Polar metabolites in the heart of male C57BL/6J mice on a control diet (negative-mode targeted LC-MS/MS)

Hearts were taken from male C57BL/6J mice after 30 weeks on a control diet that started at 8 weeks of age. The hearts were freeze-clamped at collection, and the water-soluble phase of a methanol–water–chloroform extract was analysed. A predefined panel of organic acids, sugar phosphates, nucleotides and cofactors was measured in negative ionization mode.

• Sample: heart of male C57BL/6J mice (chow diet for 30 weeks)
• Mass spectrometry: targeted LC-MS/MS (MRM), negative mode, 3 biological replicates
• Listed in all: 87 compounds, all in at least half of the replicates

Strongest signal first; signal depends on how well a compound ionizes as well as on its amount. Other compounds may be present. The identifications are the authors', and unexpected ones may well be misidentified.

• Lactic acid
• Taurine
• Citric acid
• AMP
• Glucose 6-phosphate
• Malic acid
• Fructose 6-phosphate
• Succinic acid
• ATP
• NAD+
• ADP
• Inosine
• Glutathione disulfide
• Fructose 1,6-bisphosphate
• Ascorbic acid
• 2-Isopropylmalic acid
• 3-Hydroxybutyric acid
• Malonic acid
• 2-Hydroxyglutaric acid
• NADH
• Fumaric acid
• Uridine
• Biotin
• Pyrophosphate
• Uric acid
• Uracil
• Ureidopropionic acid
• Cholesterol sulfate
• Hyocholic acid
• Glyceraldehyde 3-phosphate
• Aconitic acid
• Ribose 5-phosphate
• Isocitric acid
• Oxaloacetic acid
• 5-Hydroxyindoleacetic acid
• Allantoin
• NADPH
• Erythrose 4-phosphate
• Thymidine
• cAMP
• 2-Oxobutyric acid
• 2-Hydroxy-2-methylbutyric acid
• Citraconic acid
• Argininosuccinic acid
• 3-Phosphoglyceric acid
• Thiamine pyrophosphate
• N-Carbamoylaspartic acid
• N-Acetylalanine
• Rhamnose
• NADP+
• Guanidinoacetic acid
• Cholic acid
• Saccharopine
• Xanthosine
• S-Adenosylhomocysteine
• 2-Aminoadipic acid
• Mevalonic acid
• 2-Ketohexanoic acid
• 2-Oxodecanoic acid
• Homogentisic acid
• Taurodeoxycholic acid
• Pyruvic acid
• Phosphoenolpyruvic acid
• Arachidonic acid
• Glyceraldehyde
• Pyroglutamic acid
• Xanthine
• Kynurenic acid
• 3-Methyl-2-oxobutyric acid
• 2-Methylacetoacetic acid
• 4-Aminobenzoic acid
• Acetyl-CoA
• Nicotinamide
• Malonyl-CoA
• Phenylpyruvic acid
• Kynurenine
• 4-Hydroxyphenylacetic acid
• UDP-N-acetylglucosamine
• Phenyllactic acid
• Nicotinic acid
• Glucose
• 3-Hydroxykynurenine
• 3-Hydroxyanthranilic acid
• CAR 5:0;DC
• Prephenic acid
• 3-Hydroxy-3-methylglutaryl-CoA
• Phylloquinone

Lactate, taurine and citrate lead the list, followed by glycolytic and citric acid cycle intermediates and adenine nucleotides, as expected for heart muscle. Bile acids such as hyocholic acid are made in the liver and probably come from blood within the tissue.